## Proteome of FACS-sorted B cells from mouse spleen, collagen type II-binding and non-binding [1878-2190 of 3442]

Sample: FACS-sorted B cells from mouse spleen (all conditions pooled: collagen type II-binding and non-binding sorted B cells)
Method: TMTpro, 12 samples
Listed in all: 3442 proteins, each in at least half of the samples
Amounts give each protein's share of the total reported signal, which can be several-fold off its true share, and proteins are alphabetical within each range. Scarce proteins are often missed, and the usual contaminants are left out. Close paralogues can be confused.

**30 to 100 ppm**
9930111J21Rik2; Abcd1; Abracl; Acot13; Actn1; Acyp1; Ada; Ado; Adpgk; Adss1; Afg2a; Agfg1.
Akap12; Akr1c21/Akr1c18/Akr1c6; Alad; Aldoc; Angel2; Ap1g2; Apbb1ip; Aprt; Arf6; Arfgap2; Arfgef2; Arfip1.
Arhgap27; Arhgef18; Arid1b; Arid3a; Armt1; Atp6ap1; Atp6v0a1; Atp6v1d; Atp6v1f; Atp6v1h; B4galnt1; Babam1.
Babam2; Bckdk; Bcl10; Bcl7a; Bpnt1; Cactin; Cbr1; Cbx1; Cbx8; Ccdc25; Ccdc47; Ccdc50.
Cd44; Cd72; Cdkn2aipnl; Cenpv; Cep135; Chchd2; Chd2; Chd8; Chmp1b1/Chmp1b2; Chmp2b; Chmp5; Clip1.
Clns1a; Clpx; Cntrl; Cope; Cops3; Cops6; Cox7c; Cr1l; Crk; Cryl1; Csnk1a1; Ctdp1.
Ctsa; Ctsc; Cul1; Cyp4f3; Dcun1d1; Ddx52; Dr1; Dtymk; Dusp3; Ebp; Ehhadh; Eif1b.
Eif2a; Eif2ak2; Emc4; Eml3; Enoph1; Eny2; Ep400; Ermp1; Ero1a; Esd; Exog; Exosc5.
Exosc8; Exosc9; Fam107b; Far1; Fbll1; Fdps; Fgfr1op2; Fip1l1; Fmr1; Fsaf1; Fscn1; G3bp1.
Galk2; Gapvd1; Gbp2; Gbp3; Gigyf2; Gimap1; Gimap5; Glrx; Gm6793; Gmfb; Gnai3; Golga5.
Golgb1; Gpatch11; Gpatch8; Gpkow; Grap; Gss; Gstk1; Gtf2b; Hacd2; Herc4; Hmgn3; Hsd11b1.
Hspa14; Hspa2; Htra2; Hyi; Icam1; Ifi30; Igbp1; Itpr2; Kdm3b; Klc1; Lancl1; Larp1.
Lck; Lemd2; Leo1; Lims1; Lrba; Lrch4; Lsm14a; Lzic; Mad1l1; Mak16; Map4k2; Mapkapk2.
Mbd1; Mcts1/Mcts2; Mcur1; Mdn1; Meaf6; Mettl26; Mix23; Mmtag2; Mob1a/Mob1b; Mrpl11; Mrpl24; Mrpl40.
Mrps2; Mrps23; Mydgf; Nap1l1; Nat2; Ncoa3; Ndufa5; Nfrkb; Ngdn; Nif3l1; Nit2; Nol12.
Nomo1; Nop16; Nptn; Nr2c2/Nr2c1; Nras/Kras; Nup107; Nup43; Nup58; Nup62; Ociad1; Odf2; Ogt.
Pacsin2; Parp9; Pcyox1; Pcyt2; Pdap1; Pdcd6; Pdlim2; Pfdn2; Pgp; Phf2; Phf8; Pigt.
Plbd1; Plekha2; Pmm2; Pogz; Polr1c; Pom121; Pop1; Ppa2; Ppan; Ppme1; Ppp1cb; Ppp1cc.
Preb; Prkar2a; Psmb3; Psmd14; Ptgr2; Pus1; Pxn; Q8K039 (Uncharacterized protein KIAA1143 homolog); Rab22a; Rab35; Rab3gap2; Rab9a.
Rae1; Rars2; Rasal3; Rbbp5; Rbmxl1; Rcn2; Rcor1; Rdh14; Rfx1; Rfx5; Rgs19/Rgs17; Rhbdf2.
Rif1; Riox1; Rnf113a2; Rnf114; Rnf20; Rp2; Rpa2; Rpl21; Rsbn1l; Rtf1; Sap30; Sar1a.
Scaf1; Scrn2; Sde2; Sec62; Sec63; Serpinh1; Setd2; Sfr1; Sgta; Sin3a; Slc4a1ap; Smc2.
Snap29; Sptlc1; Sptlc2; Srbd1; Srek1; Srprb; Ssu72; Strn4; Stub1; Stx4; Stx8; Supv3l1.
Syf2; Tbk1; Terf2ip; Tes; Tex10; Thoc3; Thoc7; Timm13; Timm50; Timm9; Tlr9; Tm9sf4.
Tma7; Tra2a; Trappc4; Trappc8; Trex1; Trir; Trp53rka; Trrap; Tubg2/Tubg1; Uap1l1; Ube2j1; Ube2q1/Ube2q2.
Uckl1; Uox; Uqcrh; Utp4; Wdr33; Wrnip1; Ythdf3; Zbtb8os; Zc3h14; Zmynd11; Zmynd8; Znf346.
Znf865.